**UBE2D3 (Ubiquitin-conjugating enzyme E2 D3 isoform 1) in Sus scrofa**

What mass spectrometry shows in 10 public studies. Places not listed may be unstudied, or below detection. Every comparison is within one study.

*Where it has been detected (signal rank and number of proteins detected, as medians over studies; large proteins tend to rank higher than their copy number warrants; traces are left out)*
• peripheral blood mononuclear cells; no. 510 of 2800 (1 study)
• pituitary gland; no. 820 of 6400 (1 study)
• stomach pylorus; no. 760 of 3000 (1 study)
• vocal fold; no. 570 of 1600 (1 study)
• IPEC-J2 cells; no. 760 of 2000 (1 study)
• IPEC-J2 cells (Sus scrofa with Salmonella enterica); no. 770 of 2100 (1 study)
• duodenum; no. 1100 of 3500 (1 study)
• jejunum; no. 1100 of 3500 (1 study)
• distal colon; no. 1100 of 3200 (1 study)
• proximal colon; no. 1200 of 3500 (1 study)
• ileum; no. 1200 of 3300 (1 study)
• sperm; no. 1100 of 1700 (1 study)
• caudate nucleus; no. 2600 of 5100 (1 study)
• endometrium; no. 3300 of 5100 (1 study)

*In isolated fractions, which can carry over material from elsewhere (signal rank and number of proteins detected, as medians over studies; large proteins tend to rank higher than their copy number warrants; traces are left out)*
• seminal plasma, extracellular vesicles; no. 330 of 1500 (2 studies)